# CELE_D2030.3 – Fanconi anemia group I protein in Caenorhabditis elegans

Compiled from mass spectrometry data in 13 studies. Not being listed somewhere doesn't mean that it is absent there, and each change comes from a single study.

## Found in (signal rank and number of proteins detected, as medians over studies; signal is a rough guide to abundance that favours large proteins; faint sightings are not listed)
* gonad: no. 890 of 2500 (1 study)
* whole animal: no. 2300 of 5000 (3 studies, 2100 to 2300)
* whole body: no. 2400 of 5100 (3 studies, 2200 to 2900)
* whole organism: no. 2800 of 5100 (3 studies, 2500 to 3300)
* young adult: no. 3400 of 5400 (1 study)

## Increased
* whole adult C. elegans worms; day 15 vs day 1 of adulthood, wild type: 2.3-fold (n=4)
* whole adult Caenorhabditis elegans worms fed E. coli HT115; ncl-1 RNAi vs control RNAi at adult day 2: 1.7-fold (n=5)
* whole adult Caenorhabditis elegans worms fed E. coli HT115; ncl-1 RNAi vs control RNAi at adult day 6: 2.2-fold (n=5)
* whole adult Caenorhabditis elegans worms fed E. coli HT115; ncl-1 RNAi vs control RNAi at adult day 12: 2.9-fold (n=5)

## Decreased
* insoluble protein aggregates from Caenorhabditis elegans; day 6 vs day 0, wild type: 2.2-fold (n=3)
* whole adult Caenorhabditis elegans worms fed E. coli HT115; tif-1A RNAi vs control RNAi at adult day 12: 2.4-fold (n=5)
* whole adult Caenorhabditis elegans worms fed E. coli HT115; adult day 12 vs adult day 2, both control RNAi: 2.4-fold (n=5)

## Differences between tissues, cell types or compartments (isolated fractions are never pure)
* Caenorhabditis elegans; gonad vs intestine, single-worm tissue: quantified only in gonad, 1 worm (n=6)
* Caenorhabditis elegans; gonad vs intestine, tissue pooled from five worms: 4.2-fold higher (n=4)